## Cupriavidus necator Oxygen-independent coproporphyrinogen III oxidase (hemN)

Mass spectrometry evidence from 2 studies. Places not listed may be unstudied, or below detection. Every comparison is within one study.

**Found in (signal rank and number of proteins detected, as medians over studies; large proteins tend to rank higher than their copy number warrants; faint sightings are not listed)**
cultured cells — rank 1500 of 2900 (2 studies, 1100 to 1800)

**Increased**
dilution rate 0.25 per h vs 0.05 per h, both fructose-limited — Cupriavidus necator H16 cells from substrate-limited chemostats — 3.2× (n=4)
dilution rate 0.25 per h vs 0.05 per h, both formate-limited — Cupriavidus necator H16 cells from substrate-limited chemostats — 3× (n=4)

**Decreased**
5% CO2 vs 0.05% CO2 — Cupriavidus necator H16 strain 2071 autotrophic cultures — quantified only in 2071 0.05% CO2 (n=3)